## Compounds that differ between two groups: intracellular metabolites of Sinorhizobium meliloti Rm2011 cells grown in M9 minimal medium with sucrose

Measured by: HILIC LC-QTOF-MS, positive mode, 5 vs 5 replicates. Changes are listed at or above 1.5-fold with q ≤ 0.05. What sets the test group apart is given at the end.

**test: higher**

| metabolite | fold change | same direction in |
| --- | --- | --- |
| Glutathione | 2.6-fold | 5/5 |
| N-Acetyldiaminobutyrate | 2.6-fold | 5/5 |
| Glutamic acid | 2.3-fold | 5/5 |
| Glutamine | 2.2-fold | 5/5 |
| Homoserine lactone | 2.1-fold | 5/5 |
| Pyroglutamic acid | 2-fold | 5/5 |
| S-Adenosylhomocysteine | 1.9-fold | 5/5 |
| CAR 2:0 | 1.9-fold | 5/5 |
| ADP | 1.8-fold | 5/5 |
| Galactonic acid lactone | 1.6-fold | 5/5 |
| Citrulline | 1.6-fold | 4/5 |

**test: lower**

| name | fold change | same direction in |
| --- | --- | --- |
| PC 38:2 | 2.4-fold | 5/5 |
| PC 35:2 | 2.1-fold | 5/5 |
| Pantothenic acid | 2-fold | 5/5 |
| PC 36:3 | 1.8-fold | 5/5 |
| PC 34:2 | 1.7-fold | 5/5 |
| PE 33:2 | 1.6-fold | 5/5 |
| PE 35:2 | 1.5-fold | 5/5 |
| PE 32:2 | 1.5-fold | 5/5 |
| PE 34:2 | 1.5-fold | 5/5 |

The comparison: pSymA deletion vs wild type. pSymA is a 1.35 Mb megaplasmid of Sinorhizobium meliloti that carries most of the nodulation and nitrogen-fixation genes along with various metabolic genes. A strain cured of pSymA was compared with wild-type Rm2011, both grown in M9 minimal medium with sucrose. For each strain, cells were sampled at five densities from exponential to stationary phase, and polar extracts were analysed by HILIC mass spectrometry in positive mode.

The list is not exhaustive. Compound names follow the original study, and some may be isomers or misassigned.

Glutathione, glutamic acid, glutamine and pyroglutamic acid are all higher without pSymA, so the glutamate family of metabolites shifts together; pyroglutamic acid can also form from glutamine or glutamate during analysis. Pantothenic acid and several PC and PE species are lower. Samples from each strain span growth phases rather than being replicate cultures at one phase.